## Ras-related protein R-Ras2 (I79_013779) in Cricetulus griseus [G3HSE8]

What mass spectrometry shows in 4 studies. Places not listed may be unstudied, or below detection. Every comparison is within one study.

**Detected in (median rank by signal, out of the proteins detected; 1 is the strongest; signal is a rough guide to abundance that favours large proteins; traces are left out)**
CHO-K1GS cells | #1800 of 4700 (1 study)
CHO-K1 cells | #1800 of 4400 (3 studies)

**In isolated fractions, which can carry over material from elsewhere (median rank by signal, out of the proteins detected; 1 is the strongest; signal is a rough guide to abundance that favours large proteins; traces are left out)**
CHO cells, subcellular fractions pooled | #710 of 4600 (1 study)